## Rat liver metabolites at day 8 of involution compared with day 10 of lactation

The maternal rat liver enlarges during pregnancy and lactation and then shrinks back, a process called involution, once lactation ends. Liver from female rats eight days into involution was compared with liver taken on day 10 of lactation, using reversed-phase LC-MS in positive ion mode.

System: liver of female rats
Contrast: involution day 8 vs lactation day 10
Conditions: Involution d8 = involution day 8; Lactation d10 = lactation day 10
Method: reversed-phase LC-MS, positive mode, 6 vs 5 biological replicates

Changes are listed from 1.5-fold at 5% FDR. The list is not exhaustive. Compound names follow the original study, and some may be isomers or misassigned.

Of 141 compounds tested, 4 were higher and 12 lower in “Involution d8” than in “Lactation d10”.

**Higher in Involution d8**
Threonine  2.5-fold, 6/6 agree
Argininosuccinic acid  1.9-fold, 6/6 agree
CAR 3:0  1.7-fold, 6/6 agree
Guanidoacetic acid  1.5-fold, 6/6 agree

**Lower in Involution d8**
gamma-Glutamyl peptide  5.1-fold, 6/6 agree
Homocitrulline  3.2-fold, 6/6 agree
Methionine sulfoxide  2.9-fold, 6/6 agree
Putrescine  2.5-fold, 6/6 agree
Pyridoxal  2.5-fold, 6/6 agree
4-Aminobenzoic acid  1.9-fold, 6/6 agree
gamma-Glutamylalanine  1.8-fold, 6/6 agree
N5-Methylglutamine  1.8-fold, 6/6 agree
Spermidine  1.7-fold, 6/6 agree
LPC 14:0  1.6-fold, 6/6 agree
Proline  1.6-fold, 6/6 agree
Ribitol 5-phosphate  1.6-fold, 6/6 agree

Putrescine and spermidine are higher in the lactating liver, which fits the role of polyamines in tissue growth. Argininosuccinate, a urea-cycle intermediate, and threonine are higher during involution. 'gamma-Glutamyl peptide' is a generic annotation that does not specify a single compound.